rpsa (Small ribosomal subunit protein uS2) in Xenopus laevis

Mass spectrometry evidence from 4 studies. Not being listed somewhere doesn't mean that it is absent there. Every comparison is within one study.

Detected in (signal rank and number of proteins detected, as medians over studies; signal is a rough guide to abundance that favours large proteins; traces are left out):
oocytes — rank 33 of 5100 (1 study)
animal cap blastomeres — rank 48 of 740 (1 study)

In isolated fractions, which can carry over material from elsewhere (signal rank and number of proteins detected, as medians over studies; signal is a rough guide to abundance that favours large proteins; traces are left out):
egg extract, sucrose gradient fraction — rank 10 of 2000 (1 study)

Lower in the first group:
Polk depletion vs mock depletion, on UV-C treated sperm chromatin [chromatin-bound proteins from sperm chromatin incubated in Xenopus laevis egg extract]: 2.1-fold (n=4)